RAB5C – RAB5C, member RAS oncogene family, Chlorocebus sabaeus

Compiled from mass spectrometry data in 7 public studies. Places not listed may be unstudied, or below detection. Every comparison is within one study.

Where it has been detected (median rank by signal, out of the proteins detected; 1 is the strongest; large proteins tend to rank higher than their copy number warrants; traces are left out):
- COS-7 cells; rank 500 of 7900 (1 study)
- Vero E6 cells (Chlorocebus sabaeus with Severe acute respiratory syndrome coronavirus 2); rank 320 of 2900 (6 studies, 270 to 1800)
- Vero E6 cells; rank 1300 of 5100 (2 studies, 990 to 1600)